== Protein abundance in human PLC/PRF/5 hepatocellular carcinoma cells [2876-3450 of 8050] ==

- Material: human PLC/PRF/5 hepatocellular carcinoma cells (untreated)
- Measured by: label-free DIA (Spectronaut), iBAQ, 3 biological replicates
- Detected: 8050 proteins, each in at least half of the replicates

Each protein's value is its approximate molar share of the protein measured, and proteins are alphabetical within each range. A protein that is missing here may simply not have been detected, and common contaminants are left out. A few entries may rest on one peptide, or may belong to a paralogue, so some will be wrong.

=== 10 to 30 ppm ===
- AAGAB
- AAR2
- ABCB7
- ABCC2
- ABLIM1
- ACAD11
- ACADS
- ACTR10
- ACTR6
- ADA
- AFDN
- AGL
- AGPAT1
- AIFM2
- AKAP1
- AKAP8
- AKAP8L
- AKT1S1
- ALAD
- ALDH5A1
- ALDH6A1
- ALG1
- ALG12
- ALKBH5
- ANAPC1
- ANLN
- APP
- APPL1
- ARHGEF12
- ARHGEF2
- ARID3A
- ARMC1
- ARMC10
- ARPIN
- ASDURF
- ASF1A
- ATAD1
- ATE1
- ATP11B
- ATP13A1
- B3GAT3
- BABAM2
- BAZ1B
- BCL2L1
- BLOC1S3
- BNIP1
- BOLA3
- BPNT2
- BRCC3
- BRD4
- C1D
- C1orf122
- C2orf49
- C3
- C6orf120
- C8orf33
- C8orf82
- C9orf78
- CAB39
- CASP7
- CASP9
- CBL
- CBR4
- CBX8
- CC2D1A
- CC2D1B
- CCDC106
- CCDC134
- CCDC137
- CCDC166
- CCDC22
- CCDC43
- CCDC59
- CCNK
- CDC23
- CDC26
- CDC42SE2
- CDCA3
- CDIPT
- CDK6
- CDK9
- CEBPB
- CENPV
- CFAP298
- CGGBP1
- CHCHD6
- CHD1L
- CHEK2
- CHMP2B
- CHMP6
- CHMP7
- CHRAC1
- CHUK
- CLASP1
- CLIP2
- CLP1
- CLPP
- CLPTM1L
- CLU
- CMSS1
- CNOT2
- CNOT9
- CNPY4
- COA1
- COA7
- COG1
- COG5
- COG8
- COIL
- COMMD3
- COX6A1
- CP
- CPSF1
- CPSF2
- CPSF4
- CTBP1
- CTR9
- CTSZ
- CUL4A
- CUSTOS
- CWC22
- CYP20A1
- CYRIB
- CYSTM1
- DBN1
- DCAF7
- DCTN5
- DCTPP1
- DCXR
- DDX49
- DDX50
- DDX59
- DEGS1
- DENND10
- DHRS3
- DHRS4
- DHX29
- DHX36
- DHX37
- DIS3L2
- DLG1
- DNAJB12
- DNAJB4
- DNAJC1
- DNTTIP2
- DOCK7
- DPF2
- DPH5
- DTD1
- DUS3L
- DUSP12
- DUSP9
- DYNLL2
- DYNLT1
- EHBP1
- EIF1AD
- EIF2D
- EIF4G3
- EMC8
- EPS15L1
- EPS8L3
- ERAL1
- ERC1
- ERGIC3
- ESPN
- EXOC4
- EXOSC3
- EXOSC5
- FAM120A
- FAM169A
- FAM8A1
- FBXO4
- FECH
- FGD4
- FLOT2
- FMO5
- FNDC3A
- FOXRED1
- FYTTD1
- GAA
- GABARAP
- GABPA
- GALNT1
- GCA
- GCFC2
- GEMIN5
- GGCX
- GGPS1
- GIT1
- GLA
- GLMN
- GLRX2
- GLTP
- GLTPD2
- GMPR2
- GNA13
- GNL2
- GOLGA3
- GOLGB1
- GOLM2
- GOLPH3L
- GOPC
- GPC3
- GPHN
- GPT2
- GPX4
- GRIPAP1
- GSK3A
- GSK3B
- GSKIP
- GSTA4
- GSTM4
- GTF2F1
- GTF3C5
- GULP1
- GUSB
- H1-3
- HABP4
- HACD2
- HAPLN1
- HBS1L
- HDAC6
- HEATR1
- HECTD1
- HELLS
- HIGD2A
- HIKESHI
- HINT3
- HNRNPLL
- HPF1
- IBA57
- IFI30
- IKBKG
- INIP
- IREB2
- IRF2BP1
- IRF3
- ISG20
- ITGA1
- ITGA2
- ITGB5
- ITM2B
- IWS1
- JAGN1
- KCTD5
- KDM1A
- KHK
- KIAA2013
- KIF13B
- KIF2A
- L2HGDH
- LANCL2
- LARP7
- LARS2
- LDAH
- LIG3
- LIMS1
- LIN7C
- LIPA
- LRRC1
- LRRFIP1
- LRWD1
- LSM14A
- LSR
- LTV1
- LUZP1
- LYN
- MAP2K4
- MAP2K6
- MARCKSL1
- MARK2
- MBD1
- MBOAT7
- MEAF6
- MEAK7
- MED20
- METTL13
- METTL5
- MFAP1
- MFF
- MGME1
- MIEN1
- MINPP1
- MLKL
- MMP14
- MMS19
- MOB2
- MOCS3
- MORF4L1
- MORF4L2
- MPHOSPH6
- MPP1
- MRFAP1
- MRPL2
- MRPL20
- MRPL30
- MRPL33
- MRPL52
- MRPL57
- MRPS30
- MRPS5
- MT-ND1
- MTCL1
- MTPAP
- MTUS1
- MUC13
- MVK
- MYH14
- MYL9
- MZT2B
- NACC1
- NAGA
- NAGLU
- NAPRT
- NARS2
- NCAPD2
- NCAPG
- NCKAP1
- NDUFA1
- NDUFAF7
- NEK7
- NELFB
- NELFCD
- NHERF2
- NLE1
- NMNAT1
- NOL11
- NOL9
- NRBP1
- NRF1
- NRP1
- NSUN4
- NUDT15
- NUDT9
- NUMB
- NUP58
- NUP85
- NXT1
- OCRL
- OGA
- OGFOD1
- OS9
- OSBPL8
- OSGEP
- OTUD6B
- OTULIN
- PAAF1
- PAM16
- PARN
- PARP4
- PATL1
- PAXX
- PCID2
- PCK1
- PDCD2L
- PDCL
- PDS5A
- PELO
- PFKFB3
- PHF6
- PHYHIPL
- PIH1D1
- PLCB3
- PLEKHA1
- PLXNB2
- PM20D2
- POLD2
- POLE3
- POLR1G
- POLR2A
- POP1
- POP4
- PPAN
- PPIL2
- PPIL4
- PPP1R10
- PPP2R5A
- PPP4R1
- PPWD1
- PRIM1
- PRKAA2
- PRKCD
- PRMT3
- PRP4K
- PRPF38A
- PRPF38B
- PSMB8
- PSMG4
- PTK2
- PWP2
- Q6ZSR9, Uncharacterized protein FLJ45252
- QRSL1
- RAB11FIP4
- RAB23
- RAB31
- RAB33B
- RAB41
- RAP1GDS1
- RAP2C
- RBM7
- RBMS2
- RCC1L
- RDH13
- RDH14
- REL
- RETREG3
- REXO4
- RHPN2
- RIMOC1
- RING1
- RIPK1
- RMDN1
- RNASEH2B
- RNASET2
- RNF114
- RNF2
- RNF20
- RNF214
- RNF5
- RPIA
- RPS6KA1
- RPUSD3
- RRAGB
- RRP7A
- RRP8
- RRP9
- RUFY1
- RUSF1
- RWDD4
- SALL2
- SCAF8
- SCRN2
- SDF2
- SELENOS
- SF3B5
- SGTA
- SHFL
- SIL1
- SIN3A
- SKIC2
- SKIC3
- SLC16A1
- SLC25A12
- SLC25A18
- SLC27A4
- SLC30A1
- SLC30A7
- SLFN11
- SMAD1
- SMAP2
- SMARCD1
- SMG9
- SNTB1
- SNTB2
- SNX15
- SNX17
- SNX4
- SPART
- SPRYD7
- STAM
- STAU2
- STK4
- STRBP
- STRN3
- STRN4
- STX12
- STX3
- STX4
- SUGP1
- SUGP2
- SULT1C4
- SUPV3L1
- SURF1
- SYF2
- SYMPK
- SZRD1
- TAF9
- TAOK3
- TATDN1
- TBC1D13
- TBC1D17
- TBCC
- TBCD
- TBK1
- TCAF1
- TCOF1
- TDP2
- TEX10
- TFIP11
- THOC6
- THUMPD1
- THUMPD3
- TIMM22
- TIMMDC1
- TMA16
- TMED1
- TMEM106B
- TMEM165
- TMEM230
- TMEM30A
- TMEM50A
- TNKS1BP1
- TNPO3
- TOM1
- TOM1L1
- TOP2B
- TOR1AIP2
- TOR1B
- TP53BP1
- TP53RK
- TPM2
- TPRG1L
- TPRKB
- TPX2
- TRAPPC2L
- TRMT1
- TRMT1L
- TRMT61A
- TSEN15
- TSEN34
- TTC1
- TTC27
- TTC4
- TUBGCP2
- TUSC2
- UBE2E1
- UBE2Q1
- UBE4A
- UBE4B
- UBXN6
- UEVLD
- UFSP2
- UNG
- UPF3B
- URB2
- USP8
- UTP25
- UTP3
- UTP4
- VMA12
- VMA22
- VMP1
- VPS18
- VPS26B
- VPS28
- VPS33A
- VPS33B
- VPS45
- VPS51
- VPS52
- VPS53
- VRK2
- VTI1B
- WDR3
- WDR33
- WDR4
- WDR45
- WDR75
- WFS1
- WIPI1
- WNK1
- XPO7
- XRCC1
- XRCC4
- YIF1A
- YIPF3
- YJU2
- YTHDF1
- YY1
- ZC3H11A
- ZCCHC8
- ZNF622
- ZNF638
- ZNRD2
- ZPR1